Title: Proteins preserved in ancient human dental calculus from archaeological sites in Armenia [1-201 of 403]

Dental calculus is mineralised dental plaque that traps proteins from the mouth's bacteria, from the host's saliva and gum fluid, and sometimes from food. It can survive for thousands of years. Calculus was taken from people buried at Armenian sites spanning the Late Neolithic to the Middle Ages and analysed by LC-MS/MS, mainly to look for milk proteins as evidence of dairy consumption. All individuals are pooled here.

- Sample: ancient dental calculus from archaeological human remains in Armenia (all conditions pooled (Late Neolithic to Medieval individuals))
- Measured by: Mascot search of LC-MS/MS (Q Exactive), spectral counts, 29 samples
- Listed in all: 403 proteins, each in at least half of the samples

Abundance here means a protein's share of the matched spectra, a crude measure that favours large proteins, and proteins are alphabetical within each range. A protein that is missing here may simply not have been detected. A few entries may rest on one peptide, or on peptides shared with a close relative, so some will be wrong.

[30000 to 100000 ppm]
symbol	accession
ALB	P02768
MPO	P05164
SERPINA1	P01009
SERPINC1	P01008

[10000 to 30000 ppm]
symbol	accession	name	organism
C3	P01024	Complement C3	Homo sapiens
CTSG	P08311	Cathepsin G	Homo sapiens
DEFA1	P59665	Neutrophil defensin 1	Homo sapiens
eno	C5C093	Enolase	Beutenbergia cavernae
gap	Q59906	Glyceraldehyde-3-phosphate dehydrogenase	Streptococcus dysgalactiae
GAPD	Q9N655	Glyceraldehyde-3-phosphate dehydrogenase	Mastigamoeba balamuthi
msmK	Q00752	Multiple sugar-binding transport ATP-binding protein MsmK	Streptococcus mutans
S100A8	P05109	Protein S100-A8	Homo sapiens
S100A9	P06702	Protein S100-A9	Homo sapiens
SERPINA3	P01011	Alpha-1-antichymotrypsin	Homo sapiens

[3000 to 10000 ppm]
gene	accession	protein_name	organism
atpA	C5C1U6	ATP synthase subunit alpha	Beutenbergia cavernae
AZU1	P20160	Azurocidin	Homo sapiens
BPI	P17213	Bactericidal permeability-increasing protein	Homo sapiens
ELANE	P08246	Neutrophil elastase	Homo sapiens
eno	B0K882	Enolase	Thermoanaerobacter pseudethanolicus
eno	A5CTA8	Enolase	Clavibacter michiganensis
eno	Q6MEY2	Enolase	Protochlamydia amoebophila
eno	A4QCV0	Enolase	Corynebacterium glutamicum
eno	A3CMA7	Enolase	Streptococcus sanguinis
eno	Q5LG64	Enolase	Bacteroides fragilis
gap	O67161	Glyceraldehyde-3-phosphate dehydrogenase	Aquifex aeolicus
gap2	P58554	Glyceraldehyde-3-phosphate dehydrogenase 2	Nostoc sp.
glgB	Q608L5	1,4-alpha-glucan branching enzyme GlgB	Methylococcus capsulatus
groEL	Q83NN0	Chaperonin GroEL	Tropheryma whipplei
groEL2	Q6NF74	Chaperonin GroEL 2	Corynebacterium diphtheriae
kgp	B2RLK2	Lys-gingipain	Porphyromonas gingivalis
LYZ	P79179	Lysozyme C	Gorilla gorilla
mdh	A1SMP3	Malate dehydrogenase	Nocardioides sp.
mfa1	B2RHG1	Minor fimbrium subunit Mfa1	Porphyromonas gingivalis
msiK	Q9L0Q1	Diacetylchitobiose uptake system ATP-binding protein MsiK	Streptomyces coelicolor
pgk	C5BV35	Phosphoglycerate kinase	Beutenbergia cavernae
pgk	Q6A9J3	Phosphoglycerate kinase	Cutibacterium acnes
PGLYRP1	O75594	Peptidoglycan recognition protein 1	Homo sapiens
PRTN3	P24158	Myeloblastin	Homo sapiens
rpsA	A0QYY6	Small ribosomal subunit protein bS1	Mycolicibacterium smegmatis
SERPINB1	P30740	Leukocyte elastase inhibitor	Homo sapiens
tpa	Q9APM5	Taurine--pyruvate aminotransferase	Bilophila wadsworthia
tuf	C5CC66	Elongation factor Tu	Micrococcus luteus
tufA	O66429	Elongation factor Tu	Aquifex aeolicus

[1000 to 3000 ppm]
symbol	accession	description	matched_species
A2M	P01023	Alpha-2-macroglobulin	Homo sapiens
aceE	Q59637	Pyruvate dehydrogenase E1 component	Pseudomonas aeruginosa
ALB	P49065	Albumin	Oryctolagus cuniculus
AMY1A	P0DUB6	Alpha-amylase 1A	Homo sapiens
APBB2	Q92870	Amyloid beta precursor protein binding family B member 2	Homo sapiens
APCS	P02743	Serum amyloid P-component	Homo sapiens
arcA	O86131	Arginine deiminase	Bacillus licheniformis
atpA	B9KH09	ATP synthase subunit alpha	Anaplasma marginale
atpD	A5CQ60	ATP synthase subunit beta	Clavibacter michiganensis
atpD	B8DWS2	ATP synthase subunit beta	Bifidobacterium animalis
Bm1_08695	A8NS89	Trehalose-phosphatase	Brugia malayi
C4A	P0C0L4	Complement C4-A	Homo sapiens
CDA	P32320	Cytidine deaminase	Homo sapiens
celB	P38569	Phosphoglucomutase	Komagataeibacter xylinus
cht-3	Q18143	Chitinase-like protein C25A8.4	Caenorhabditis elegans
clpB	Q9Z6E4	Chaperone protein ClpB	Streptomyces albus
cobS	B5ZSC5	Adenosylcobinamide-GDP ribazoletransferase	Rhizobium leguminosarum
COL1A1	P02452	Collagen alpha-1(I) chain	Homo sapiens
crt	P52046	Short-chain-enoyl-CoA hydratase	Clostridium acetobutylicum
dnaK	Q6AC76	Chaperone protein DnaK	Leifsonia xyli
eno	Q6AAB8	Enolase	Cutibacterium acnes
eno	Q73P50	Enolase	Treponema denticola
eno	B8I4U1	Enolase	Ruminiclostridium cellulolyticum
eno	ENO_GRAFK	Enolase	Gramella forsetii
fba	P0A4S1	Fructose-bisphosphate aldolase	Streptococcus pneumoniae
fbaB	Q9PKH8	Probable fructose-bisphosphate aldolase class 1	Chlamydia muridarum
fda	Q07159	Fructose-bisphosphate aldolase class 1	Staphylococcus carnosus
fhs	C0QX38	Formate--tetrahydrofolate ligase	Brachyspira hyodysenteriae
fhs1	Q251P8	Formate--tetrahydrofolate ligase 1	Desulfitobacterium hafniense
fimA	B2RH54	Major fimbrium subunit FimA type-1	Porphyromonas gingivalis
ftsZ	P94337	Cell division protein FtsZ	Corynebacterium glutamicum
fumC	Q49YP8	Fumarate hydratase class II	Staphylococcus saprophyticus
gap	O32755	Glyceraldehyde-3-phosphate dehydrogenase	Lactobacillus delbrueckii
gap	P00362	Glyceraldehyde-3-phosphate dehydrogenase	Geobacillus stearothermophilus
gap1	Q82IZ2	Glyceraldehyde-3-phosphate dehydrogenase 1	Streptomyces avermitilis
gdhB	P94316	NAD-specific glutamate dehydrogenase	Bacteroides fragilis
glgB	Q9RQI5	1,4-alpha-glucan branching enzyme GlgB	Bergeriella denitrificans
glpK	A4FNR2	Glycerol kinase	Saccharopolyspora erythraea
glyA	Q8FQR1	Serine hydroxymethyltransferase	Corynebacterium efficiens
GPD	G3P_WICCI	Glyceraldehyde-3-phosphate dehydrogenase	Wickerhamomyces ciferrii
gpd1	P87197	Glyceraldehyde-3-phosphate dehydrogenase	Hypocrea atroviridis
gpmA	Q4JSW4	2,3-bisphosphoglycerate-dependent phosphoglycerate mutase	Corynebacterium jeikeium
gpmA	B3DQI6	2,3-bisphosphoglycerate-dependent phosphoglycerate mutase	Bifidobacterium longum
grdB	Q9R4G8	Glycine reductase complex component B subunit gamma	Peptoclostridium acidaminophilum
grdE	Q9R4G7	Glycine reductase complex component B subunits alpha and beta	Peptoclostridium acidaminophilum
groEL	C4XGI2	Chaperonin GroEL	Solidesulfovibrio magneticus
groEL1	Q4JXN8	Chaperonin GroEL 1	Corynebacterium jeikeium
groEL2	Q3IW60	Chaperonin GroEL 2	Cereibacter sphaeroides
groEL2	Q1D2S1	Chaperonin GroEL 2	Myxococcus xanthus
hagA	P59915	Hemagglutinin A	Porphyromonas gingivalis
IGKC	P01834	Immunoglobulin kappa constant	Homo sapiens
islA	B8J0R1	Isethionate sulfite-lyase	Desulfovibrio desulfuricans
ispH	Q9X781	4-hydroxy-3-methylbut-2-enyl diphosphate reductase	Mycobacterium leprae
kif7	Q58G59	Kinesin-like protein kif7	Danio rerio
KRT2	P35908	Keratin, type II cytoskeletal 2 epidermal	Homo sapiens
lacZ	Q03WL0	Beta-galactosidase	Leuconostoc mesenteroides
LCN2	P80188	Neutrophil gelatinase-associated lipocalin	Homo sapiens
LTF	P02788	Lactotransferrin	Homo sapiens
LYPLA2	O95372	Acyl-protein thioesterase 2	Homo sapiens
ndhJ	Q9MUR1	NAD(P)H-quinone oxidoreductase subunit J, chloroplastic	Mesostigma viride
ndk	A1SMD1	Nucleoside diphosphate kinase	Nocardioides sp.
nifJ	P03833	Pyruvate-flavodoxin oxidoreductase	Klebsiella pneumoniae
P0DOX5	P0DOX5	Immunoglobulin gamma-1 heavy chain	Homo sapiens
P28998	P28998	NADP-specific glutamate dehydrogenase	Chlorella sorokiniana
pckG	C4LGT5	Phosphoenolpyruvate carboxykinase [GTP]	Corynebacterium kroppenstedtii
pduJ	H9L478	Bacterial microcompartment shell protein PduJ	Salmonella typhimurium
PEPCK	P29190	Phosphoenolpyruvate carboxykinase [GTP]	Haemonchus contortus
pflB	P09373	Formate acetyltransferase 1	Escherichia coli
pgi	Q8G7I6	Glucose-6-phosphate isomerase	Bifidobacterium longum
pgk	A4FBM5	Phosphoglycerate kinase	Saccharopolyspora erythraea
PG_0694	Q9S3R8	Outer membrane protein 40	Porphyromonas gingivalis
PIP	P12273	Prolactin-inducible protein	Homo sapiens
PLBD1	Q6P4A8	Phospholipase B-like 1	Homo sapiens
pnp	A6W815	Polyribonucleotide nucleotidyltransferase	Kineococcus radiotolerans
ppdK	Q59754	Pyruvate, phosphate dikinase	Rhizobium meliloti
PUB24	Q9SF15	E3 ubiquitin-protein ligase PUB24	Arabidopsis thaliana
Q70AC7	Q70AC7	Methylmalonyl-CoA carboxyltransferase 5S subunit	Propionibacterium freudenreichii
RETN	Q9HD89	Resistin	Homo sapiens
rho1	P0CH92	Transcription termination factor Rho 1	Ehrlichia chaffeensis
rplE	Q6F7S4	Large ribosomal subunit protein uL5	Acinetobacter baylyi
rplL	Q0RRT2	Large ribosomal subunit protein bL12	Frankia alni
rpoC	Q6A6K7	DNA-directed RNA polymerase subunit beta'	Cutibacterium acnes
rps12	P56354	Small ribosomal subunit protein uS12c	Chlorella vulgaris
rpsD	A5CRZ7	Small ribosomal subunit protein uS4	Clavibacter michiganensis
rpsG	C5C0J5	Small ribosomal subunit protein uS7	Beutenbergia cavernae
rpsG	Q4JT38	Small ribosomal subunit protein uS7	Corynebacterium jeikeium
rpsJ	C5C0J2	Small ribosomal subunit protein uS10	Beutenbergia cavernae
rpsR	C5C659	Small ribosomal subunit protein bS18	Beutenbergia cavernae
sat	B8J4A8	Sulfate adenylyltransferase	Desulfovibrio desulfuricans
SERPINB10	P48595	Serpin B10	Homo sapiens
SERPING1	P05155	Plasma protease C1 inhibitor	Homo sapiens
SLPI	P03973	Antileukoproteinase	Homo sapiens
sucC	B9MHW0	Succinate--CoA ligase [ADP-forming] subunit beta	Acidovorax ebreus
Swol_1934	Q0AVM3	Acetyl-CoA acetyltransferase	Syntrophomonas wolfei
tam1	G2TRJ4	Uncharacterized protein tam1	Schizosaccharomyces pombe
thlA	Q18AR0	Acetyl-CoA acetyltransferase	Clostridioides difficile
tuf	B2RL52	Elongation factor Tu	Porphyromonas gingivalis
tuf	C5C0J3	Elongation factor Tu	Beutenbergia cavernae
tuf	A6W5T5	Elongation factor Tu	Kineococcus radiotolerans
tuf	P0DA82	Elongation factor Tu	Streptococcus pyogenes
tuf	Q057A2	Elongation factor Tu	Buchnera aphidicola
tuf1	A1KB29	Elongation factor Tu	Azoarcus sp.
tuf1	A4SUU7	Elongation factor Tu	Polynucleobacter asymbioticus
tuf1	Q31IY4	Elongation factor Tu	Hydrogenovibrio crunogenus
ubiI	P25535	2-octaprenylphenol hydroxylase	Escherichia coli

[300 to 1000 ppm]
gene	accession	protein	matched_species
aprA	T2G6Z9	Adenylylsulfate reductase subunit alpha	Megalodesulfovibrio gigas
arcB	Q8EVF5	Ornithine carbamoyltransferase, catabolic	Malacoplasma penetrans
atpB	Q184E3	V-type ATP synthase beta chain	Clostridioides difficile
CC1G_00865	A8N8Z0	ATP-dependent (S)-NAD(P)H-hydrate dehydratase	Coprinopsis cinerea
clpP	B0SZQ2	ATP-dependent Clp protease proteolytic subunit	Caulobacter sp.
dnaK	B8DT62	Chaperone protein DnaK	Bifidobacterium animalis
dnaK	C5C3P2	Chaperone protein DnaK	Beutenbergia cavernae
dnaK	B2JGE2	Chaperone protein DnaK	Paraburkholderia phymatum
eno	Q1J2H6	Enolase	Deinococcus geothermalis
eno	C4Z1M9	Enolase	Lachnospira eligens
eno	B5EGF2	Enolase	Citrifermentans bemidjiense
eno	Q0APT2	Enolase	Maricaulis maris
etfB	Q9HZP6	Electron transfer flavoprotein subunit beta	Pseudomonas aeruginosa
fusA	A6W5T4	Elongation factor G	Kineococcus radiotolerans
gap	P00361	Glyceraldehyde-3-phosphate dehydrogenase	Thermus aquaticus
gap	P09316	Glyceraldehyde-3-phosphate dehydrogenase	Zymomonas mobilis
gdh	B2RKJ1	NAD-specific glutamate dehydrogenase	Porphyromonas gingivalis
glgB	Q0SGR9	1,4-alpha-glucan branching enzyme GlgB	Rhodococcus jostii
glgX	P45178	Glycogen operon protein GlgX homolog	Haemophilus influenzae
glyQS	Q6A964	Glycine--tRNA ligase	Cutibacterium acnes
groEL1	P0CY97	Chaperonin GroEL 1	Cutibacterium acnes
groEL2	Q6A6W2	Chaperonin GroEL 2	Cutibacterium acnes
IGHA1	P20758	Ig alpha-1 chain C region	Gorilla gorilla
infA	Q0RRP8	Translation initiation factor IF-1	Frankia alni
ino-1	Q8NLE6	Inositol-3-phosphate synthase	Corynebacterium glutamicum
iscA	A4WDA9	Iron-binding protein IscA	Enterobacter sp.
ldh	P62050	L-lactate dehydrogenase	Corynebacterium diphtheriae
LEG1	Q6P5S2	Protein LEG1 homolog	Homo sapiens
lysX	Q7VEV7	Lysylphosphatidylglycerol biosynthesis bifunctional protein LysX	Mycobacterium bovis
MADS47	Q5K4R0	MADS-box transcription factor 47	Oryza sativa
mdtC	A9MKW9	Multidrug resistance protein MdtC	Salmonella arizonae
MT1508	P9WFP6	Iron-sulfur cluster assembly SufBD family protein MT1508	Mycobacterium tuberculosis
pckG	Q8KAD1	Phosphoenolpyruvate carboxykinase [GTP]	Chlorobaculum tepidum
pdhC	P21883	Dihydrolipoyllysine-residue acetyltransferase component of pyruvate dehydrogenase complex	Bacillus subtilis
Pfk1	O61068	Pyrophosphate--fructose 6-phosphate 1-phosphotransferase 1	Trichomonas vaginalis
pyrB	Q4JVG8	Aspartate carbamoyltransferase catalytic subunit	Corynebacterium jeikeium
rplA	C3PKL8	Large ribosomal subunit protein uL1	Corynebacterium aurimucosum
rplK	A0LRK9	Large ribosomal subunit protein uL11	Acidothermus cellulolyticus
rplN	C5C0I1	Large ribosomal subunit protein uL14	Beutenbergia cavernae
rplS	Q6AEA5	Large ribosomal subunit protein bL19	Leifsonia xyli
rplT	Q6ADC9	Large ribosomal subunit protein bL20	Leifsonia xyli
rpoA	Q8G3Z3	DNA-directed RNA polymerase subunit alpha	Bifidobacterium longum
rpoB	P21421	DNA-directed RNA polymerase subunit beta	Plasmodium falciparum
SRP68	Q6BMV4	Signal recognition particle subunit SRP68	Debaryomyces hansenii
tpiA	Q6A9J2	Triosephosphate isomerase	Cutibacterium acnes
trpB	Q9RCE8	Tryptophan synthase beta chain	Vibrio metschnikovii
tuf	A0LRL8	Elongation factor Tu	Acidothermus cellulolyticus
tuf	Q6A6L7	Elongation factor Tu	Cutibacterium acnes
tuf1	A7NR65	Elongation factor Tu 1	Roseiflexus castenholzii
tuf1	Q18CE4	Elongation factor Tu	Clostridioides difficile
xseA	Q92BZ3	Exodeoxyribonuclease 7 large subunit	Listeria innocua
ZK1073.1	O02485	Uncharacterized protein ZK1073.1	Caenorhabditis elegans
ZNF1	P43551	Respiratory transcription factor ZNF1	Saccharomyces cerevisiae

The most abundant human proteins are from neutrophils (myeloperoxidase, defensin 1, cathepsin G, elastase, azurocidin, S100-A8/A9) and from plasma (alpha-1-antitrypsin, albumin, antithrombin-III), consistent with gum inflammation and crevicular fluid trapped in plaque. Bacterial glycolytic enzymes and elongation factors are common, along with markers of periodontal bacteria such as Lys-gingipain and the Mfa1 fimbrial subunit. Species assignments of these conserved bacterial proteins are uncertain, and ancient proteins are heavily degraded, so single-peptide matches may be false.